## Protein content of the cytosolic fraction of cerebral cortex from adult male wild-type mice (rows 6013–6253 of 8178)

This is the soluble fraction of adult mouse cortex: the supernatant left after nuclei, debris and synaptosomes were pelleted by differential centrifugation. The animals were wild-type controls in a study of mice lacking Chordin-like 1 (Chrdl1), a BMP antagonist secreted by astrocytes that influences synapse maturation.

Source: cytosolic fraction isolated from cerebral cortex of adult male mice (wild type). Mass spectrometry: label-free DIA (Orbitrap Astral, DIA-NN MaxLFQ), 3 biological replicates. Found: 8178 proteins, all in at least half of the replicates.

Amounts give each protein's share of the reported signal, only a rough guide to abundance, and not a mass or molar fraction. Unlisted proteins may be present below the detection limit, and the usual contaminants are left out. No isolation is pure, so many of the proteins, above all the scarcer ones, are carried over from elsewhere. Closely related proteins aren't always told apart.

6013. Nudt19 Acyl-coenzyme A diphosphatase NUDT19 [2.4 ppm]
6014. Pianp PILR alpha-associated neural protein [2.4 ppm]
6015. Hmgb3 High mobility group protein B3 [2.4 ppm]
6016. Xrcc6 X-ray repair cross-complementing protein 6 [2.4 ppm]
6017. Zdhhc8 Palmitoyltransferase ZDHHC8 [2.4 ppm]
6018. Znf598 E3 ubiquitin-protein ligase ZNF598 [2.4 ppm]
6019. Iffo1 Non-homologous end joining factor IFFO1 [2.4 ppm]
6020. Gfer FAD-linked sulfhydryl oxidase ALR [2.4 ppm]
6021. Fam210b Protein FAM210B, mitochondrial [2.4 ppm]
6022. Peg3 Paternally-expressed gene 3 protein [2.4 ppm]
6023. Acad12 [2.4 ppm]
6024. Cox20 Cytochrome c oxidase assembly protein COX20, mitochondrial [2.4 ppm]
6025. Entpd6 Ectonucleoside triphosphate diphosphohydrolase 6 [2.4 ppm]
6026. Sstr2 Somatostatin receptor type 2 [2.4 ppm]
6027. Klkb1 Plasma kallikrein [2.4 ppm]
6028. Aldh16a1 Aldehyde dehydrogenase family 16 member A1 [2.4 ppm]
6029. Borcs6 BLOC-1-related complex subunit 6 [2.4 ppm]
6030. Fuca2 Plasma alpha-L-fucosidase [2.4 ppm]
6031. Gpn1 GPN-loop GTPase 1 [2.4 ppm]
6032. Nfia Nuclear factor 1 A-type [2.4 ppm]
6033. Acy3 N-acyl-aromatic-L-amino acid amidohydrolase (carboxylate-forming) [2.4 ppm]
6034. Ctu1 Cytoplasmic tRNA 2-thiolation protein 1 [2.4 ppm]
6035. Slc4a1 Band 3 anion transport protein [2.4 ppm]
6036. Slc43a2 Large neutral amino acids transporter small subunit 4 [2.4 ppm]
6037. Pias2 E3 SUMO-protein ligase PIAS2 [2.4 ppm]
6038. Rhoc Rho-related GTP-binding protein RhoC [2.4 ppm]
6039. Tdg G/T mismatch-specific thymine DNA glycosylase [2.4 ppm]
6040. Mrpl22 Large ribosomal subunit protein uL22m [2.3 ppm]
6041. Chadl Chondroadherin-like protein [2.3 ppm]
6042. Rasgef1c Ras-GEF domain-containing family member 1C [2.3 ppm]
6043. Megf8 Multiple epidermal growth factor-like domains protein 8 [2.3 ppm]
6044. Asic2 Acid-sensing ion channel 2 [2.3 ppm]
6045. Ankrd45 Ankyrin repeat domain-containing protein 45 [2.3 ppm]
6046. Faxc Failed axon connections homolog [2.3 ppm]
6047. Rgs8 Regulator of G-protein signaling 8 [2.3 ppm]
6048. Snrpc U1 small nuclear ribonucleoprotein C [2.3 ppm]
6049. Rfesd Rieske domain-containing protein [2.3 ppm]
6050. Cables2 CDK5 and ABL1 enzyme substrate 2 [2.3 ppm]
6051. Samd1 Sterile alpha motif domain-containing protein 1 [2.3 ppm]
6052. Optn Optineurin [2.3 ppm]
6053. Rbm7 RNA-binding protein 7 [2.3 ppm]
6054. Romo1 Reactive oxygen species modulator 1 [2.3 ppm]
6055. Nfx1 Transcriptional repressor NF-X1 [2.3 ppm]
6056. Slitrk2 SLIT and NTRK-like protein 2 [2.3 ppm]
6057. Sipa1l2 Signal-induced proliferation-associated 1-like protein 2 [2.3 ppm]
6058. Tpgs1 Tubulin polyglutamylase complex subunit 1 [2.3 ppm]
6059. Ppp1r14c Protein phosphatase 1 regulatory subunit 14C [2.3 ppm]
6060. Slc1a6 Excitatory amino acid transporter 4 [2.3 ppm]
6061. Golga5 Golgin subfamily A member 5 [2.3 ppm]
6062. Gtf2e2 General transcription factor IIE subunit 2 [2.3 ppm]
6063. Agt Angiotensinogen [2.3 ppm]
6064. Hscb Iron-sulfur cluster co-chaperone protein HscB [2.3 ppm]
6065. Gdpd5 Glycerophosphodiester phosphodiesterase domain-containing protein 5 [2.3 ppm]
6066. Cic Protein capicua homolog [2.3 ppm]
6067. Casp6 Caspase-6 [2.3 ppm]
6068. Use1 Vesicle transport protein USE1 [2.3 ppm]
6069. Igsf3 Immunoglobulin superfamily member 3 [2.3 ppm]
6070. Fgd1 FYVE, RhoGEF and PH domain-containing protein 1 [2.3 ppm]
6071. Mrpl1 Large ribosomal subunit protein uL1m [2.3 ppm]
6072. Zfyve28 Lateral signaling target protein 2 homolog [2.3 ppm]
6073. Taok3 Serine/threonine-protein kinase TAO3 [2.3 ppm]
6074. Rnaseh2b Ribonuclease H2 subunit B [2.3 ppm]
6075. Gjc2 Gap junction gamma-2 protein [2.3 ppm]
6076. Ercc1 DNA excision repair protein ERCC-1 [2.3 ppm]
6077. Otud7b OTU domain-containing protein 7B [2.3 ppm]
6078. Peli1 E3 ubiquitin-protein ligase pellino homolog 1 [2.3 ppm]
6079. Slc5a3 Sodium/myo-inositol cotransporter [2.3 ppm]
6080. Plekho2 Pleckstrin homology domain-containing family O member 2 [2.3 ppm]
6081. Eny2 Transcription and mRNA export factor ENY2 [2.3 ppm]
6082. Baiap3 BAI1-associated protein 3 [2.3 ppm]
6083. CSN1S1 [2.3 ppm]
6084. Cd2ap CD2-associated protein [2.3 ppm]
6085. Man1a2 Mannosyl-oligosaccharide 1,2-alpha-mannosidase IB [2.3 ppm]
6086. Fam135b Protein FAM135B [2.3 ppm]
6087. Mest Mesoderm-specific transcript protein [2.3 ppm]
6088. Lrrc8d Volume-regulated anion channel subunit LRRC8D [2.3 ppm]
6089. Smarcd1 SWI/SNF-related matrix-associated actin-dependent regulator of chromatin subfamily D member 1 [2.2 ppm]
6090. Wdr70 WD repeat-containing protein 70 [2.2 ppm]
6091. Kics2 KICSTOR subunit 2 [2.2 ppm]
6092. Prelid3a PRELI domain containing protein 3A [2.2 ppm]
6093. Fbxo38 F-box only protein 38 [2.2 ppm]
6094. Pus1 Pseudouridylate synthase 1 homolog [2.2 ppm]
6095. Snupn Snurportin-1 [2.2 ppm]
6096. Afg1l AFG1-like ATPase [2.2 ppm]
6097. Msrb3 Methionine-R-sulfoxide reductase B3, mitochondrial [2.2 ppm]
6098. Gbp7 Guanylate-binding protein 7 [2.2 ppm]
6099. Npc1 NPC intracellular cholesterol transporter 1 [2.2 ppm]
6100. Ighg3 [2.2 ppm]
6101. Tgs1 Trimethylguanosine synthase [2.2 ppm]
6102. Tspoap1 Peripheral-type benzodiazepine receptor-associated protein 1 [2.2 ppm]
6103. Ctnna3 Catenin alpha-3 [2.2 ppm]
6104. Fbxo45 F-box/SPRY domain-containing protein 1 [2.2 ppm]
6105. Ptpn4 Tyrosine-protein phosphatase non-receptor type 4 [2.2 ppm]
6106. Pik3c2a Phosphatidylinositol 4-phosphate 3-kinase C2 domain-containing subunit alpha [2.2 ppm]
6107. Ift46 Intraflagellar transport protein 46 homolog [2.2 ppm]
6108. Secisbp2l Selenocysteine insertion sequence-binding protein 2-like [2.2 ppm]
6109. Znf771 Zinc finger protein 771 [2.2 ppm]
6110. Cep97 Centrosomal protein of 97 kDa [2.2 ppm]
6111. Nat2 Arylamine N-acetyltransferase 2 [2.2 ppm]
6112. Tex264 Testis-expressed protein 264 homolog [2.2 ppm]
6113. Psmb10 Proteasome subunit beta type-10 [2.2 ppm]
6114. Mboat2 Membrane-bound glycerophospholipid O-acyltransferase 2 [2.2 ppm]
6115. Lias Lipoyl synthase, mitochondrial [2.2 ppm]
6116. Serping1 Plasma protease C1 inhibitor [2.2 ppm]
6117. Npc2 NPC intracellular cholesterol transporter 2 [2.2 ppm]
6118. Scg5 Neuroendocrine protein 7B2 [2.2 ppm]
6119. Tab3 TGF-beta-activated kinase 1 and MAP3K7-binding protein 3 [2.2 ppm]
6120. Arhgef10l Rho guanine nucleotide exchange factor 10-like protein [2.2 ppm]
6121. Cul7 Cullin-7 [2.2 ppm]
6122. Mad1l1 Mitotic spindle assembly checkpoint protein MAD1 [2.2 ppm]
6123. Timm17b Mitochondrial import inner membrane translocase subunit Tim17-B [2.2 ppm]
6124. Asb3 Ankyrin repeat and SOCS box protein 3 [2.2 ppm]
6125. Mtmr4 Phosphatidylinositol-3,5-bisphosphate 3-phosphatase MTMR4 [2.2 ppm]
6126. Slc13a5 Na(+)/citrate cotransporter [2.2 ppm]
6127. Polr2a DNA-directed RNA polymerase II subunit RPB1 [2.2 ppm]
6128. Ggt1 Glutathione hydrolase 1 proenzyme [2.2 ppm]
6129. Syk Tyrosine-protein kinase SYK [2.2 ppm]
6130. Igsf9b Protein turtle homolog B [2.2 ppm]
6131. Pds5b Sister chromatid cohesion protein PDS5 homolog B [2.2 ppm]
6132. Ctr9 RNA polymerase-associated protein CTR9 homolog [2.2 ppm]
6133. Pfkfb4 6-phosphofructo-2-kinase/fructose-2,6-bisphosphatase 4 [2.2 ppm]
6134. Slc25a19 Mitochondrial thiamine pyrophosphate carrier [2.2 ppm]
6135. Nat10 RNA cytidine acetyltransferase [2.2 ppm]
6136. Cdh4 Cadherin-4 [2.2 ppm]
6137. Txndc15 Thioredoxin domain-containing protein 15 [2.1 ppm]
6138. Clstn2 Calsyntenin-2 [2.1 ppm]
6139. Slc36a4 Neutral amino acid uniporter 4 [2.1 ppm]
6140. Ccnh Cyclin-H [2.1 ppm]
6141. Smarcad1 SWI/SNF-related matrix-associated actin-dependent regulator of chromatin subfamily A containing DEAD/H box 1 [2.1 ppm]
6142. Tex261 Protein TEX261 [2.1 ppm]
6143. Kank4 KN motif and ankyrin repeat domain-containing protein 4 [2.1 ppm]
6144. Mblac1 Metallo-beta-lactamase domain-containing protein 1 [2.1 ppm]
6145. Xrcc4 DNA repair protein XRCC4 [2.1 ppm]
6146. Cfap410 Cilia- and flagella-associated protein 410 [2.1 ppm]
6147. Dixdc1 Dixin [2.1 ppm]
6148. Lyn Tyrosine-protein kinase Lyn [2.1 ppm]
6149. Crhbp Corticotropin-releasing factor-binding protein [2.1 ppm]
6150. Smim29 Small integral membrane protein 29 [2.1 ppm]
6151. Tmem186 Transmembrane protein 186 [2.1 ppm]
6152. Hax1 HCLS1-associated protein X-1 [2.1 ppm]
6153. Xylb Xylulose kinase [2.1 ppm]
6154. Lancl3 LanC-like protein 3 [2.1 ppm]
6155. Kcnc4 Voltage-gated potassium channel KCNC4 [2.1 ppm]
6156. Lpcat3 Lysophospholipid acyltransferase 5 [2.1 ppm]
6157. Dok5 Docking protein 5 [2.1 ppm]
6158. Ier3ip1 Immediate early response 3-interacting protein 1 [2.1 ppm]
6159. Dda1 DET1- and DDB1-associated protein 1 [2.1 ppm]
6160. Sco1 Protein SCO1 homolog, mitochondrial [2.1 ppm]
6161. Slc6a2 Sodium-dependent noradrenaline transporter [2.1 ppm]
6162. Tro [2.1 ppm]
6163. Mrpl21 Large ribosomal subunit protein bL21m [2.1 ppm]
6164. Frs3 Fibroblast growth factor receptor substrate 3 [2.1 ppm]
6165. Fbxo4 F-box only protein 4 [2.1 ppm]
6166. Hook2 Protein Hook homolog 2 [2.1 ppm]
6167. Pdf Peptide deformylase, mitochondrial [2.1 ppm]
6168. Cpsf1 Cleavage and polyadenylation specificity factor subunit 1 [2.1 ppm]
6169. Fam117b Protein FAM117B [2.1 ppm]
6170. Gnpnat1 Glucosamine 6-phosphate N-acetyltransferase [2.1 ppm]
6171. Cln8 Protein CLN8 [2.1 ppm]
6172. Mthfsd Methenyltetrahydrofolate synthase domain-containing protein [2.1 ppm]
6173. Kcnj11 ATP-sensitive inward rectifier potassium channel 11 [2.1 ppm]
6174. Sema5a Semaphorin-5A [2.1 ppm]
6175. Mrps35 Small ribosomal subunit protein mS35 [2.1 ppm]
6176. Hcn3 Potassium/sodium hyperpolarization-activated cyclic nucleotide-gated channel 3 [2.1 ppm]
6177. Tmem222 Transmembrane protein 222 [2.1 ppm]
6178. Cdk4 Cyclin-dependent kinase 4 [2.1 ppm]
6179. Hcls1 Hematopoietic lineage cell-specific protein [2.1 ppm]
6180. Abtb3 Ankyrin repeat- and BTB/POZ domain-containing protein 3 [2.1 ppm]
6181. Amacr Alpha-methylacyl-CoA racemase [2 ppm]
6182. Eif2ak4 eIF-2-alpha kinase GCN2 [2 ppm]
6183. Aurkc Aurora kinase C [2 ppm]
6184. Tha1 [2 ppm]
6185. Slc38a2 Sodium-coupled neutral amino acid symporter 2 [2 ppm]
6186. Mto1 5-taurinomethyluridine-[tRNA] synthase subunit MTO1, mitochondrial [2 ppm]
6187. Clasrp CLK4-associating serine/arginine rich protein [2 ppm]
6188. Soat1 Sterol O-acyltransferase 1 [2 ppm]
6189. Pon1 Serum paraoxonase/arylesterase 1 [2 ppm]
6190. Ppp4r3b Serine/threonine-protein phosphatase 4 regulatory subunit 3B [2 ppm]
6191. Osbpl7 [2 ppm]
6192. Yif1a Protein YIF1A [2 ppm]
6193. Trpc6 Short transient receptor potential channel 6 [2 ppm]
6194. Dnmt1 DNA (cytosine-5)-methyltransferase 1 [2 ppm]
6195. Riox2 Ribosomal oxygenase 2 [2 ppm]
6196. Guf1 Translation factor Guf1, mitochondrial [2 ppm]
6197. Tmem115 Transmembrane protein 115 [2 ppm]
6198. Cradd Death domain-containing protein CRADD [2 ppm]
6199. Stom Stomatin [2 ppm]
6200. Dennd6b Protein DENND6B [2 ppm]
6201. Tbc1d25 TBC1 domain family member 25 [2 ppm]
6202. Ripor2 Rho family-interacting cell polarization regulator 2 [2 ppm]
6203. Hrg Histidine-rich glycoprotein [2 ppm]
6204. Tbc1d12 TBC1 domain family member 12 [2 ppm]
6205. Ttll7 Tubulin polyglutamylase TTLL7 [2 ppm]
6206. Ppp1r16b Protein phosphatase 1 regulatory inhibitor subunit 16B [2 ppm]
6207. Paqr4 Progestin and adipoQ receptor family member 4 [2 ppm]
6208. Trp53bp1 [2 ppm]
6209. Cald1 [2 ppm]
6210. Fcgr1 High affinity immunoglobulin gamma Fc receptor I [2 ppm]
6211. Plscr3 Phospholipid scramblase 3 [2 ppm]
6212. Celf6 CUGBP Elav-like family member 6 [2 ppm]
6213. Lsm5 U6 snRNA-associated Sm-like protein LSm5 [2 ppm]
6214. Luzp2 Leucine zipper protein 2 [2 ppm]
6215. Sybu Syntabulin [2 ppm]
6216. Tubgcp5 Gamma-tubulin complex component 5 [2 ppm]
6217. Casq2 Calsequestrin-2 [2 ppm]
6218. Tox2 [2 ppm]
6219. Lrfn3 Leucine-rich repeat and fibronectin type-III domain-containing protein 3 [2 ppm]
6220. Eid2 EP300-interacting inhibitor of differentiation 2 [2 ppm]
6221. Dpy19l3 Protein C-mannosyl-transferase DPY19L3 [2 ppm]
6222. GPI [2 ppm]
6223. Lemd2 LEM domain-containing protein 2 [2 ppm]
6224. Gfra1 GDNF family receptor alpha-1 [2 ppm]
6225. Trim36 E3 ubiquitin-protein ligase Trim36 [2 ppm]
6226. Cdh6 Cadherin-6 [2 ppm]
6227. Tssc4 U5 small nuclear ribonucleoprotein TSSC4 [1.9 ppm]
6228. Gtpbp4 GTP-binding protein 4 [1.9 ppm]
6229. Fut8 Alpha-(1,6)-fucosyltransferase [1.9 ppm]
6230. Qtrt2 Queuine tRNA-ribosyltransferase accessory subunit 2 [1.9 ppm]
6231. Polr3e DNA-directed RNA polymerase III subunit RPC5 [1.9 ppm]
6232. Efnb1 Ephrin-B1 [1.9 ppm]
6233. Rtn2 Reticulon-2 [1.9 ppm]
6234. Dnajc30 DnaJ homolog subfamily C member 30, mitochondrial [1.9 ppm]
6235. Mrpl58 Large ribosomal subunit protein mL62 [1.9 ppm]
6236. Smurf2 E3 ubiquitin-protein ligase SMURF2 [1.9 ppm]
6237. Alkbh8 tRNA (carboxymethyluridine(34)-5-O)-methyltransferase ALKBH8 [1.9 ppm]
6238. Fbxw9 [1.9 ppm]
6239. Adra1b Alpha-1B adrenergic receptor [1.9 ppm]
6240. Exosc9 Exosome complex component RRP45 [1.9 ppm]
6241. Coch Cochlin [1.9 ppm]
6242. Slc30a7 Zinc transporter 7 [1.9 ppm]
6243. Exosc6 Exosome complex component MTR3 [1.9 ppm]
6244. Vhl von Hippel-Lindau disease tumor suppressor [1.9 ppm]
6245. Tram1 Translocating chain-associated membrane protein 1 [1.9 ppm]
6246. Cryzl2 Quinone oxidoreductase-like protein 2 [1.9 ppm]
6247. Npr2 Atrial natriuretic peptide receptor 2 [1.9 ppm]
6248. Gpt2 Alanine aminotransferase 2 [1.9 ppm]
6249. Nup54 Nuclear pore complex protein Nup54 [1.9 ppm]
6250. Rab11fip3 Rab11 family-interacting protein 3 [1.9 ppm]
6251. Tmem200a Transmembrane protein 200A [1.9 ppm]
6252. Impa2 Inositol monophosphatase 2 [1.9 ppm]
6253. Nxf1 Nuclear RNA export factor 1 [1.9 ppm]